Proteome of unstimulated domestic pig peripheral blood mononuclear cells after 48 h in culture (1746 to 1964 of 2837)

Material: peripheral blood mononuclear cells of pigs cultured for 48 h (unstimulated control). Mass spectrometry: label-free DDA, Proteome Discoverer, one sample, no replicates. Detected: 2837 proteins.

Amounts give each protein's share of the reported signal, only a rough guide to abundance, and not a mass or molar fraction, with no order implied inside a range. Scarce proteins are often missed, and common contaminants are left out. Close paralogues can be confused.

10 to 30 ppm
  ABCF2
  ABR ABR HGNC Symbol
  ACACA ACACA HGNC Symbol
  ACAP2 ACAP2 HumanOrth
  AIMP2 AIMP2 HGNC Symbol
  AKAP8 AKAP8 HGNC Symbol
  ALDH1B1 ALDH1B1 HGNC Symbol
  ALDH6A1 ALDH6A1 HGNC Symbol
  AMDHD2 AMDHD2 HumanOrth
  ANKFY1
  APOBR APOBR HGNC Symbol
  ARAP1 ARAP1 HGNC Symbol
  ARHGAP15 ARHGAP15 HumanOrth
  ARHGAP9 ARHGAP9 HumanOrth
  ARL8B ARL8B HGNC Symbol
  ARMC10 ARMC10 HumanOrth
  ARPC1A ARPC1A HGNC Symbol
  ASH2L ASH2L HGNC Symbol
  ATAD3A ATAD3A HumanOrth
  ATP1A2 ATP1A2 HumanOrth
  BAG5 BAG5 HGNC Symbol
  BCAS2 BCAS2 HumanOrth
  BCCIP BCCIP HGNC Symbol
  BRCC3 BRCC3 HGNC Symbol
  C12orf10 C12orf10 HGNC Symbol
  CD68 CD68 Clone-based (Vega)
  CD8A
  CDV3 CDV3 HumanOrth
  CHCHD2 CHCHD2 HGNC Symbol
  CHERP CHERP HGNC Symbol
  CHMP1A CHMP1A HGNC Symbol
  CHP1 CHP1 HumanOrth
  CIAPIN1 CIAPIN1 HGNC Symbol
  COMMD2 COMMD2 HGNC Symbol
  COPS7A COPS7A HumanOrth
  CPSF3 CPSF3 HGNC Symbol
  CRAT CRAT HGNC Symbol
  CSTF2 CSTF2 HGNC Symbol
  CTNNBL1 CTNNBL1 HumanOrth
  CUL3 CUL3 HumanOrth
  CYTIP CYTIP HGNC Symbol
  DBT DBT HGNC Symbol
  DCAF7 DCAF7 HGNC Symbol
  DCP1A DCP1A HGNC Symbol
  DENR DENR HGNC Symbol
  DHDH Trans-1,2-dihydrobenzene-1,2-diol dehydrogenase
  DPF2 DPF2 HGNC Symbol
  DRAP1 DRAP1 HGNC Symbol
  DTD1 DTD1 HGNC Symbol
  ECH1
  EIF1 EIF1 HGNC Symbol
  EIF2B3 EIF2B3 HGNC Symbol
  ENOPH1 ENOPH1 HGNC Symbol
  ENSA ENSA HGNC Symbol
  ENSSSCP00000017961
  EOGT EOGT HGNC Symbol
  EPS15L1 EPS15L1 HGNC Symbol
  ETS1 ETS1 HGNC Symbol
  EXOSC1 EXOSC1 HGNC Symbol
  EXOSC3 EXOSC3 HGNC Symbol
  EXOSC6 EXOSC6 HGNC Symbol
  EXOSC7 EXOSC7 HGNC Symbol
  FAM101B FAM101B HGNC Symbol
  FAM111A FAM111A HGNC Symbol
  FAM114A2 FAM114A2 HGNC Symbol
  FAM120A FAM120A HGNC Symbol
  FAM136A FAM136A HGNC Symbol
  FCGR2B FCGR2B m-curated
  FECH FECH HGNC Symbol
  FERMT2 FERMT2 HumanOrth
  FES FES HGNC Symbol
  FGD3 FGD3 HGNC Symbol
  FTH1 FTH1 HumanOrth
  FYB FYB HGNC Symbol
  GAK GAK HGNC Symbol
  GATAD2B GATAD2B HGNC Symbol
  GFM1 GFM1 HGNC Symbol
  GMPPB GMPPB HGNC Symbol
  GMPR GMPR HGNC Symbol
  GORASP2 GORASP2 HGNC Symbol
  GSDMD GSDMD HGNC Symbol
  HAGH HAGH HGNC Symbol
  HEATR1 HEATR1 HGNC Symbol
  HMOX1 HMOX1 HGNC Symbol
  HSD17B12 HSD17B12 HGNC Symbol
  HSDL2 HSDL2 HGNC Symbol
  HSPBP1 HSPBP1 HGNC Symbol
  IL1B
  INTS3 INTS3 HGNC Symbol
  IPO4 IPO4 HGNC Symbol
  IRF3
  KDM1A KDM1A HGNC Symbol
  KIF11 KIF11 HGNC Symbol
  KIF15 KIF15 HGNC Symbol
  KIF2C KIF2C HGNC Symbol
  LAGE3 LAGE3 HumanOrth
  LAMTOR3 LAMTOR3 HGNC Symbol
  LANCL2 LANCL2 HGNC Symbol
  LDLRAP1 LDLRAP1 HGNC Symbol
  LGALS9B LGALS9B HumanOrth
  LHPP LHPP HGNC Symbol
  LIG3 LIG3 HumanOrth
  LRP5 LRP5 m-curated
  LRRC14 LRRC14 HGNC Symbol
  LYAR LYAR HGNC Symbol
  MAD1L1 MAD1L1 HumanOrth
  MAP4 MAP4 HumanOrth
  MAPKAPK2 MAPKAPK2 HumanOrth
  MCM5 MCM5 HumanOrth
  METAP1 METAP1 HGNC Symbol
  MIEN1 MIEN1 HGNC Symbol
  MINK1 MINK1 m-curated
  MRE11A MRE11A HGNC Symbol
  MRPS22 MRPS22 HGNC Symbol
  NAA10 NAA10 HGNC Symbol
  NADK2 NADK2 HGNC Symbol
  NAE1 NAE1 HumanOrth
  NDRG3 NDRG3 HGNC Symbol
  NDUFA8 NDUFA8 HGNC Symbol
  NFATC2
  NFYB NFYB HGNC Symbol
  NPL
  NUDCD1 NUDCD1 HumanOrth
  NUP85 NUP85 HGNC Symbol
  PAPOLA PAPOLA HGNC Symbol
  PCCB
  PELO PELO HGNC Symbol
  PFDN4
  PGP PGP HGNC Symbol
  PIGN PIGN HGNC Symbol
  PIN1
  PLAA PLAA HGNC Symbol
  PLCG1 PLCG1 HGNC Symbol
  PLEKHF1 PLEKHF1 HGNC Symbol
  PLGRKT PLGRKT HGNC Symbol
  PNPT1 PNPT1 HumanOrth
  POLD2 POLD2 HGNC Symbol
  POLR2G POLR2G HGNC Symbol
  PPAN PPAN m-curated
  PPIA PPIA HumanOrth
  PPIF PPIF HumanOrth
  PPIL1 PPIL1 HGNC Symbol
  PPM1F PPM1F HGNC Symbol
  PPP1R12A PPP1R12A HGNC Symbol
  PPP2R1B PPP2R1B HGNC Symbol
  PPP2R5A PPP2R5A HGNC Symbol
  PPP2R5C PPP2R5C HGNC Symbol
  PRAF2 PRAF2 Clone-based (Vega)
  PRCP PRCP HGNC Symbol
  PRKCD PRKCD HGNC Symbol
  PYCR2 PYCR2 HumanOrth
  RAB7L1 RAB7L1 HGNC Symbol
  RABEP2 RABEP2 HGNC Symbol
  RABGAP1L RABGAP1L HumanOrth
  RALA RALA HGNC Symbol
  RASA3 RASA3 HGNC Symbol
  RASGRP2 RASGRP2 HGNC Symbol
  RASSF5 RASSF5 HGNC Symbol
  RBM22 RBM22 HGNC Symbol
  RBM5 RBM5 HGNC Symbol
  RBPJ
  REL REL HGNC Symbol
  RETSAT RETSAT UniProtKB Gene Name
  RFC2 RFC2 HGNC Symbol
  RING1
  RNF20 RNF20 HGNC Symbol
  RNF31 RNF31 m-curated
  RPS6KA3 RPS6KA3 HGNC Symbol
  RRP12 RRP12 HGNC Symbol
  RTF1 RTF1 HGNC Symbol
  RTN4
  SEC24D SEC24D HumanOrth
  SELENBP1 SELENBP1 HGNC Symbol
  SELENOF Selenoprotein F
  SEPHS2 SEPHS2 HGNC Symbol
  SEPT10 SEPT10 HGNC Symbol
  SEPT3 SEPT3 HGNC Symbol
  SH2D1A SH2D1A HGNC Symbol
  SH3GLB1
  SIPA1 SIPA1 HumanOrth
  SLC25A13 SLC25A13 HumanOrth
  SLC2A3
  SLC3A2 SLC3A2 HumanOrth
  SMAP SMAP m-curated
  SMARCE1 SMARCE1 HGNC Symbol
  SMS SMS HGNC Symbol
  SNF8 SNF8 HGNC Symbol
  SNRPC SNRPC HGNC Symbol
  SRPK1
  SRPRA SRPRA m-curated
  STX12 STX12 HGNC Symbol
  STX4 STX4 HGNC Symbol
  SURF4 SURF4 HGNC Symbol
  SYMPK SYMPK HGNC Symbol
  TACC3 TACC3 HGNC Symbol
  TBXAS1 TBXAS1 HumanOrth
  TERF2 TERF2 HGNC Symbol
  TIMM13 TIMM13 HGNC Symbol
  TIMM44 TIMM44 HGNC Symbol
  TNFAIP8L2
  TNPO2 TNPO2 HGNC Symbol
  TOMM22 TOMM22 HGNC Symbol
  TOMM70 TOMM70 m-curated
  TP53I11 TP53I11 HGNC Symbol
  TRADD TRADD HGNC Symbol
  TRIM25 TRIM25 HumanOrth
  TTC38 TTC38 HGNC Symbol
  TUBGCP3 TUBGCP3 HGNC Symbol
  UBL5
  UBR4 UBR4 HumanOrth
  UFC1 UFC1 HGNC Symbol
  UFD1L UFD1L HGNC Symbol
  UNC45A UNC45A HGNC Symbol
  VPS28 VPS28 HGNC Symbol
  VRK1 VRK1 HGNC Symbol
  VTA1 VTA1 HGNC Symbol
  XDH XDH HGNC Symbol
  XRCC1 XRCC1 HGNC Symbol
  ZBTB8OS ZBTB8OS HGNC Symbol